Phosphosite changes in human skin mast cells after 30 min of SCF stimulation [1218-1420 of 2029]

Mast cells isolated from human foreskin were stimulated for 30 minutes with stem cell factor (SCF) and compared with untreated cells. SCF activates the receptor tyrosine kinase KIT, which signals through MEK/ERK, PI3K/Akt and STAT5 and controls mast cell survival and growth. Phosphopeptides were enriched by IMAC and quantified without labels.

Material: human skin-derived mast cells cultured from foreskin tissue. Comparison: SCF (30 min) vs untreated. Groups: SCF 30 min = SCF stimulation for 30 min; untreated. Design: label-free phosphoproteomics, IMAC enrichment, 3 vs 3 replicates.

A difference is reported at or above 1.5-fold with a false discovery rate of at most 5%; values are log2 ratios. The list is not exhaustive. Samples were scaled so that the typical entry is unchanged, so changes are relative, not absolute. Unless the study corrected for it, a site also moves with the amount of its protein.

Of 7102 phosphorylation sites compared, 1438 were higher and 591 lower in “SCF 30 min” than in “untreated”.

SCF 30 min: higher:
Zinc transporter ZIP11 (SLC39A11 S140) [Q8N1S5]: +1.8, 3/3 agree; PALM2-AKAP2 fusion protein (PALM2AKAP2 S951) [Q9Y2D5]: +1.8, 3/3 agree; RalBP1-associated Eps domain-containing protein 1 (REPS1 S709) [Q96D71]: +1.8, 3/3 agree; Protein FAM98A (FAM98A S285) [Q8NCA5]: +1.8, 3/3 agree; RAB6A-GEF complex partner protein 1 (RIC1 S1037) [Q4ADV7]: +1.8, 3/3 agree; Lymphoid-restricted membrane protein (LRMP S1269) [A0A1B0GU45]: +1.8, 3/3 agree; Dol-P-Man:Man(5)GlcNAc(2)-PP-Dol alpha-1,3-mannosyltransferase (ALG3 S13) [Q92685]: +1.8, 3/3 agree; Alsin (ALS2 S1464) [Q96Q42]: +1.8, 3/3 agree; Rap guanine nucleotide exchange factor 2 (RAPGEF2 S960) [Q9Y4G8]: +1.8, 3/3 agree; Host cell factor 1 (HCFC1 S1507) [P51610]: +1.8, 3/3 agree; Protein kinase C beta type (PRKCB S311) [P05771]: +1.8, 3/3 agree; Small integral membrane protein 1 (SMIM1 S22) [B2RUZ4]: +1.8, 3/3 agree; Apoptotic chromatin condensation inducer in the nucleus (ACIN1 S990) [Q9UKV3]: +1.8, 3/3 agree; High mobility group protein B2 (HMGB2 S181) [P26583]: +1.8, 2/2 agree; Synergin gamma (SYNRG S752) [Q9UMZ2]: +1.8, 3/3 agree; Rho guanine nucleotide exchange factor 1 (ARHGEF1 S863) [Q92888]: +1.8, 3/3 agree; Regulation of nuclear pre-mRNA domain-containing protein 2 (RPRD2 S614) [Q5VT52]: +1.8, 3/3 agree; RNA-binding protein 26 (RBM26 S616) [Q5T8P6]: +1.8, 3/3 agree; Transmembrane protein 131 (TMEM131 S1863) [Q92545]: +1.8, 2/2 agree.
RAS protein activator like-3 (RASAL3 S865) [Q86YV0]: +1.8, 3/3 agree; Bridging integrator 2 (BIN2 S422) [A0A0A0MT10]: +1.8, 3/3 agree; Chromosome alignment-maintaining phosphoprotein 1 (CHAMP1 S344) [Q96JM3]: +1.8, 3/3 agree; Signal transducer and activator of transcription 5B (STAT5B S193) [P51692]: +1.8, 3/3 agree; Optineurin (OPTN S206) [Q96CV9]: +1.8, 3/3 agree; Anion exchange protein 2 (SLC4A2 S173) [P04920]: +1.8, 3/3 agree; Histidine decarboxylase (HDC S586) [P19113]: +1.8, 2/2 agree; Huntingtin (HTT S1199) [P42858]: +1.8, 2/2 agree; Telomere-associated protein RIF1 (RIF1 S1616) [Q5UIP0]: +1.8, 3/3 agree; Zinc finger protein 521 (ZNF521 S608) [Q96K83]: +1.8, 3/3 agree; Serine/threonine-protein phosphatase 2B catalytic subunit beta isoform (PPP3CB S471) [P16298]: +1.8, 3/3 agree; Rho guanine nucleotide exchange factor TIAM1 (TIAM1 S1437) [Q13009]: +1.8, 3/3 agree; Heat shock protein beta-1 (HSPB1 S65) [P04792]: +1.8, 3/3 agree; Lysosomal alpha-mannosidase (M0R2P5 S5): +1.8, 3/3 agree; Nuclear pore complex protein Nup98-Nup96 (NUP98 S623) [P52948]: +1.8, 3/3 agree; Tensin-1 (TNS1 Y491) [Q9HBL0]: +1.8, 3/3 agree; Unconventional prefoldin RPB5 interactor 1 (URI1 S372) [O94763]: +1.8, 3/3 agree; Neurobeachin-like protein 2 (NBEAL2 S2013) [Q6ZNJ1]: +1.8, 2/2 agree; CapZ-interacting protein (RCSD1 S216) [Q6JBY9]: +1.8, 3/3 agree.
Forkhead box protein O3 (FOXO3 S12) [O43524]: +1.8, 3/3 agree; Leucine-rich repeat and calponin homology domain-containing protein 4 (LRCH4 S521) [O75427]: +1.8, 3/3 agree; SAM and SH3 domain-containing protein 3 (SASH3 S42) [O75995]: +1.8, 3/3 agree; Etoposide-induced protein 2.4 homolog (EI24 S326) [O14681]: +1.7, 3/3 agree; Y-box-binding protein 3 (YBX3 S38) [P16989]: +1.7, 2/2 agree; Cytoplasmic dynein 1 light intermediate chain 1 (DYNC1LI1 S510) [Q9Y6G9]: +1.7, 3/3 agree; Proline-rich protein 12 (PRR12 S386) [Q9ULL5]: +1.7, 3/3 agree; EH domain-binding protein 1-like protein 1 (EHBP1L1 S310) [Q8N3D4]: +1.7, 3/3 agree; Anaphase-promoting complex subunit 1 (ANAPC1 S688) [Q9H1A4]: +1.7, 3/3 agree; Zinc finger CCCH-type antiviral protein 1 (ZC3HAV1 S284) [Q7Z2W4]: +1.7, 3/3 agree; Transmembrane protein 230 (TMEM230 S15) [Q96A57]: +1.7, 2/2 agree; Dedicator of cytokinesis protein 11 (DOCK11 S31) [Q5JSL3]: +1.7, 3/3 agree; Regulation of nuclear pre-mRNA domain-containing protein 2 (RPRD2 S485) [Q5VT52]: +1.7, 3/3 agree; Ankyrin repeat and LEM domain-containing protein 2 (ANKLE2 S268) [Q86XL3]: +1.7, 3/3 agree; Mediator of DNA damage checkpoint protein 1 (MDC1 S1775) [Q14676]: +1.7, 3/3 agree; General transcription factor II-I (GTF2I S210) [P78347]: +1.7, 3/3 agree; Exocyst complex component 4 (EXOC4 S32) [Q96A65]: +1.7, 3/3 agree; Protein transport protein Sec61 subunit beta (SEC61B S49) [P60468]: +1.7, 3/3 agree; Charged multivesicular body protein 3 (CHMP3 S200) [Q9Y3E7]: +1.7, 3/3 agree.
Charged multivesicular body protein 7 (CHMP7 S417) [Q8WUX9]: +1.7, 3/3 agree; Mast/stem cell growth factor receptor Kit (KIT S962) [P10721]: +1.7, 3/3 agree; Nucleoporin NUP188 (NUP188 S1709) [Q5SRE5]: +1.7, 3/3 agree; 28S rRNA (cytosine-C(5))-methyltransferase (NSUN5 S327) [Q96P11]: +1.7, 3/3 agree; Sentrin-specific protease 1 (SENP1 S157) [Q9P0U3]: +1.7, 3/3 agree; Protein IWS1 homolog (IWS1 S720) [Q96ST2]: +1.7, 3/3 agree; THO complex subunit 2 (THOC2 S1393) [Q8NI27]: +1.7, 3/3 agree; Ribonuclease P protein subunit p30 (RPP30 S251) [P78346]: +1.7, 3/3 agree; Mitochondrial calcium uniporter regulator 1 (MCUR1 S95) [Q96AQ8]: +1.7, 3/3 agree; RAS protein activator like-3 (RASAL3 S164) [Q86YV0]: +1.7, 3/3 agree; Synaptotagmin-like protein 2 (SYTL2 S278) [Q9HCH5]: +1.7, 3/3 agree; Protein NDRG2 (NDRG2 S350) [Q9UN36]: +1.7, 3/3 agree; YY1-associated factor 2 (YAF2 S57) [Q8IY57]: +1.7, 3/3 agree; Serine/arginine-rich splicing factor 11 (SRSF11 S207) [Q05519]: +1.7, 3/3 agree; 182 kDa tankyrase-1-binding protein (TNKS1BP1 S836) [Q9C0C2]: +1.7, 3/3 agree; Formin-like protein 1 (FMNL1 S675) [O95466]: +1.7, 3/3 agree; Pantothenate kinase 2, mitochondrial (PANK2 S169) [Q9BZ23]: +1.7, 3/3 agree; RAS guanyl-releasing protein 2 (RASGRP2 S576) [Q7LDG7]: +1.7, 3/3 agree; Mitogen-activated protein kinase kinase kinase kinase 1 (MAP4K1 S421) [Q92918]: +1.7, 3/3 agree.
Inactive tyrosine-protein kinase PRAG1 (PRAG1 S712) [Q86YV5]: +1.7, 3/3 agree; Nuclear mitotic apparatus protein 1 (NUMA1 S271) [Q14980]: +1.7, 3/3 agree; Insulin receptor substrate 2 (IRS2 S620) [Q9Y4H2]: +1.7, 3/3 agree; Polymerase delta-interacting protein 3 (POLDIP3 S383) [Q9BY77]: +1.7, 3/3 agree; Ubiquitin-like modifier-activating enzyme 6 (UBA6 S36) [A0AVT1]: +1.7, 3/3 agree; Proliferation marker protein Ki-67 (MKI67 S2344) [P46013]: +1.7, 3/3 agree; Dynamin-1-like protein (DNM1L S616) [O00429]: +1.7, 3/3 agree; Cytokine-dependent hematopoietic cell linker (CLNK S267) [A0A0A0MSJ4]: +1.7, 3/3 agree; E3 ubiquitin-protein ligase ZNRF2 (ZNRF2 S82) [Q8NHG8]: +1.7, 2/2 agree; TP53-binding protein 1 (TP53BP1 T1056) [Q12888]: +1.7, 3/3 agree; Fatty acid synthase (FASN T2204) [P49327]: +1.7, 3/3 agree; Adrenocortical dysplasia protein homolog (ACD S349) [Q96AP0]: +1.7, 3/3 agree; Signal-induced proliferation-associated protein 1 (SIPA1 S74) [Q96FS4]: +1.7, 3/3 agree.

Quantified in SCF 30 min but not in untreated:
Protein capicua homolog (CIC S456) [Q96RK0]: 3/3 replicates; SH3 domain-containing kinase-binding protein 1 (SH3KBP1 S108) [Q96B97]: 3/3 replicates; Cdc42 effector protein 4 (CDC42EP4 S174) [Q9H3Q1]: 3/3 replicates; CLIP-associating protein 2 (CLASP2 S892) [O75122]: 3/3 replicates; Non-histone chromosomal protein HMG-14 (HMGN1 S8) [P05114]: 3/3 replicates; Neural cell adhesion molecule L1 (L1CAM S1248) [P32004]: 3/3 replicates; Synaptotagmin-like protein 2 (SYTL2 S322) [Q9HCH5]: 3/3 replicates; CapZ-interacting protein (RCSD1 S108) [Q6JBY9]: 3/3 replicates; Histone-lysine N-methyltransferase 2D (KMT2D T2240) [O14686]: 3/3 replicates; Upstream stimulatory factor 2 (USF2 S155) [Q15853]: 3/3 replicates; RNA demethylase ALKBH5 (ALKBH5 S371) [Q6P6C2]: 3/3 replicates; Transcriptional regulator ATRX (ATRX S703) [P46100]: 3/3 replicates; Serine/threonine-protein kinase Nek4 (NEK4 S661) [P51957]: 3/3 replicates; Microtubule-actin cross-linking factor 1, isoforms 1/2/3/4/5 (MACF1 S1371) [H3BPE1]: 3/3 replicates; Cleavage and polyadenylation specificity factor subunit 7 (CPSF7 S194) [Q8N684]: 3/3 replicates; Serine/threonine-protein phosphatase 2A 56 kDa regulatory subunit alpha isoform (PPP2R5A S38) [Q15172]: 3/3 replicates; M-phase phosphoprotein 8 (MPHOSPH8 S371) [Q99549]: 3/3 replicates.
Dual specificity mitogen-activated protein kinase kinase 2 (MAP2K2/MAP2K1 S226) [P36507]: 3/3 replicates; 3'-5' exoribonuclease HELZ2 (HELZ2 S1253) [Q9BYK8]: 3/3 replicates; RNA polymerase-associated protein RTF1 homolog (RTF1 S697) [Q92541]: 3/3 replicates; Calpastatin (CAST S364) [P20810]: 3/3 replicates; Ribosomal RNA processing protein 1 homolog B (RRP1B S735) [Q14684]: 3/3 replicates; Protein phosphatase Slingshot homolog 1 (SSH1 S897) [Q8WYL5]: 3/3 replicates; Centromere protein C (CENPC S773) [Q03188]: 3/3 replicates.

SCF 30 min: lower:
F-box only protein 42 (FBXO42 S365) [Q6P3S6]: -1.0, 3/3 agree; General transcription factor IIF subunit 1 (GTF2F1 T331) [P35269]: -1.0, 3/3 agree; Band 4.1-like protein 4A (EPB41L4A S389) [Q9HCS5]: -1.0, 3/3 agree; Rab11 family-interacting protein 1 (RAB11FIP1 S529) [Q6WKZ4]: -1.0, 3/3 agree; Protein phosphatase 1H (PPM1H S124) [Q9ULR3]: -1.0, 3/3 agree; Linker for activation of T-cells family member 1 (LAT S43) [O43561]: -0.9, 3/3 agree; Sentrin-specific protease 3 (SENP3 S169) [Q9H4L4]: -0.9, 3/3 agree; Splicing factor 45 (RBM17 T71) [Q96I25]: -0.9, 3/3 agree; Protein PAT1 homolog 1 (PATL1 S179) [Q86TB9]: -0.9, 3/3 agree; Raftlin (RFTN1 S199) [Q14699]: -0.9, 3/3 agree; Ran-specific GTPase-activating protein (RANBP1 S188) [P43487]: -0.9, 2/2 agree.
von Willebrand factor A domain-containing protein 5A (VWA5A T544) [O00534]: -0.9, 3/3 agree; PHD finger protein 3 (PHF3 S1614) [Q92576]: -0.9, 3/3 agree; U1 small nuclear ribonucleoprotein 70 kDa (SNRNP70 S410) [P08621]: -0.9, 3/3 agree; Docking protein 1 (DOK1 S460) [Q99704]: -0.9, 3/3 agree; Ubiquitin carboxyl-terminal hydrolase 8 (USP8 T577) [P40818]: -0.9, 2/2 agree; Cyclin-dependent kinase inhibitor 1B (CDKN1B S10) [P46527]: -0.9, 3/3 agree; Lysine-specific histone demethylase 1B (KDM1B S247) [Q8NB78]: -0.9, 3/3 agree; Histone acetyltransferase p300 (EP300 S1038) [Q09472]: -0.9, 3/3 agree; Adenosine receptor A3 (ADORA3 T162 and/or S165 and/or S170) [P0DMS8]: -0.9, 3/3 agree; Calcium/calmodulin-dependent protein kinase type II subunit gamma (CAMK2G S384) [Q13555]: -0.9, 3/3 agree; A-kinase anchor protein 13 (AKAP13 S2561) [Q12802]: -0.9, 3/3 agree.
Splicing factor 3A subunit 1 (SF3A1 S329) [Q15459]: -0.9, 3/3 agree; F-BAR domain only protein 2 (FCHO2 S403) [Q0JRZ9]: -0.9, 3/3 agree; Regulator of G-protein signaling 14 (RGS14 S218) [O43566]: -0.9, 3/3 agree; Protein Njmu-R1 (C17orf75 S18) [J9JIC5]: -0.9, 3/3 agree; NSFL1 cofactor p47 (NSFL1C S114) [Q9UNZ2]: -0.9, 3/3 agree; Cytoplasmic dynein 1 light intermediate chain 1 (DYNC1LI1 S421) [Q9Y6G9]: -0.9, 3/3 agree; Heterogeneous nuclear ribonucleoprotein M (HNRNPM S397) [A0A087X0X3]: -0.9, 2/2 agree; Serine/arginine-rich splicing factor 11 (SRSF11 S449) [Q05519]: -0.9, 3/3 agree; AT-rich interactive domain-containing protein 1A (ARID1A S698) [O14497]: -0.9, 3/3 agree; LisH domain and HEAT repeat-containing protein KIAA1468 (KIAA1468 S453) [A0A2R8Y566]: -0.9, 3/3 agree; Histone acetyltransferase KAT5 (KAT5 S86) [Q92993]: -0.9, 3/3 agree.
Kinesin light chain 4 (KLC4 S565) [Q9NSK0]: -0.9, 2/2 agree; Serine/threonine-protein kinase A-Raf (ARAF S257) [P10398]: -0.9, 2/2 agree; Nuclear receptor corepressor 1 (NCOR1 S999) [O75376]: -0.9, 3/3 agree; Msx2-interacting protein (SPEN S2101) [Q96T58]: -0.9, 3/3 agree; Microtubule cross-linking factor 2 (MTCL2 S175) [O94964]: -0.9, 3/3 agree; Band 4.1-like protein 1 (EPB41L1 S650) [Q9H4G0]: -0.9, 3/3 agree; Melanophilin (MLPH T228) [Q9BV36]: -0.9, 3/3 agree; CAP-Gly domain-containing linker protein 1 (CLIP1 S147) [P30622]: -0.9, 3/3 agree; NF-kappa-B essential modulator (IKBKG S252) [Q9Y6K9]: -0.9, 3/3 agree; Lysosomal-trafficking regulator (LYST S2128) [Q99698]: -0.9, 3/3 agree; 15-hydroxyprostaglandin dehydrogenase [NAD(+)] (HPGD S174) [P15428]: -0.9, 3/3 agree.
7SK snRNA methylphosphate capping enzyme (MEPCE T213) [Q7L2J0]: -0.9, 3/3 agree; Optineurin (OPTN S177) [Q96CV9]: -0.9, 3/3 agree; Linker for activation of T-cells family member 1 (LAT S84) [O43561]: -0.9, 3/3 agree; THUMP domain-containing protein 1 (THUMPD1 S88) [Q9NXG2]: -0.9, 3/3 agree; Exocyst complex component 7 (EXOC7 S250) [Q9UPT5]: -0.9, 2/2 agree; Pre-mRNA-splicing factor SLU7 (SLU7 S215) [O95391]: -0.9, 2/2 agree; Heterogeneous nuclear ribonucleoprotein U-like protein 2 (HNRNPUL2-BSCL2 S161) [H3BQZ7]: -0.9, 3/3 agree; Rho guanine nucleotide exchange factor 2 (ARHGEF2 S177) [Q92974]: -0.9, 3/3 agree; Diacylglycerol kinase theta (DGKQ S26) [P52824]: -0.8, 3/3 agree; Parvalbumin alpha (PVALB S2) [P20472]: -0.8, 3/3 agree; Protein PRRC2C (PRRC2C S1249) [Q9Y520]: -0.8, 3/3 agree.
Ras GTPase-activating-like protein IQGAP2 (IQGAP2 T1269) [Q13576]: -0.8, 3/3 agree; Cdc42 effector protein 4 (CDC42EP4 S64) [Q9H3Q1]: -0.8, 3/3 agree; Spectrin beta chain, non-erythrocytic 1 (SPTBN1 S2102) [Q01082]: -0.8, 3/3 agree; Nuclear factor related to kappa-B-binding protein (NFRKB S1291) [Q6P4R8]: -0.8, 3/3 agree; Histone H1.0 (H1-0 T2) [P07305]: -0.8, 3/3 agree; THUMP domain-containing protein 1 (THUMPD1 S86) [Q9NXG2]: -0.8, 3/3 agree; CLIP-associating protein 1 (CLASP1 S1091) [Q7Z460]: -0.8, 3/3 agree; B-cell CLL/lymphoma 9 protein (BCL9 T155) [O00512]: -0.8, 3/3 agree; Protein NDRG2 (NDRG2 S338) [Q9UN36]: -0.8, 3/3 agree; DENN domain-containing protein 1A (DENND1A T707) [Q8TEH3]: -0.8, 3/3 agree; Calnexin (CANX S583) [P27824]: -0.8, 3/3 agree.
Sequestosome-1 (SQSTM1 T269) [Q13501]: -0.8, 3/3 agree; General transcription factor IIF subunit 1 (GTF2F1 T446) [P35269]: -0.8, 2/2 agree; M-phase phosphoprotein 9 (MPHOSPH9 S874) [Q99550]: -0.8, 3/3 agree; Vesicle-associated membrane protein 8 (VAMP8 T54) [Q9BV40]: -0.8, 3/3 agree; Serine/arginine repetitive matrix protein 2 (SRRM2 S908) [Q9UQ35]: -0.8, 3/3 agree; Microtubule-associated protein 1S (MAP1S S731) [Q66K74]: -0.8, 2/2 agree; Deubiquitinating protein VCPIP1 (VCPIP1 S768) [Q96JH7]: -0.8, 2/2 agree; Thymosin beta-4 (TMSB4X T34) [P62328]: -0.8, 3/3 agree; Fanconi anemia group D2 protein (FANCD2 S1435) [Q9BXW9]: -0.8, 3/3 agree; Deformed epidermal autoregulatory factor 1 homolog (DEAF1 S176) [O75398]: -0.8, 2/2 agree; Serine/arginine repetitive matrix protein 1 (SRRM1 T614) [Q8IYB3]: -0.8, 3/3 agree.
Protein ITPRID2 (ITPRID2 S270) [P28290]: -0.8, 3/3 agree; Centrosomal protein of 192 kDa (CEP192 S1755) [Q8TEP8]: -0.8, 2/2 agree; WAS/WASL-interacting protein family member 1 (WIPF1 S203) [O43516]: -0.8, 3/3 agree; Sorting nexin-1 (SNX1 S72) [Q13596]: -0.8, 3/3 agree; Vasodilator-stimulated phosphoprotein (VASP S305) [P50552]: -0.8, 3/3 agree; Remodeling and spacing factor 1 (RSF1 S604) [Q96T23]: -0.8, 3/3 agree; Cyclin-dependent kinase 13 (CDK13 T1246) [Q14004]: -0.8, 3/3 agree; SPRY domain-containing SOCS box protein 1 (SPSB1 Y19) [Q96BD6]: -0.8, 3/3 agree; Receptor-interacting serine/threonine-protein kinase 3 (RIPK3 S367) [Q9Y572]: -0.8, 2/2 agree; Sister chromatid cohesion protein PDS5 homolog B (PDS5B S1162) [Q9NTI5]: -0.8, 3/3 agree; Dual specificity testis-specific protein kinase 2 (TESK2 S369) [Q96S53]: -0.8, 3/3 agree.
Pinin (PNN S347) [Q9H307]: -0.8, 3/3 agree; DET1- and DDB1-associated protein 1 (DDA1 S95) [Q9BW61]: -0.8, 3/3 agree.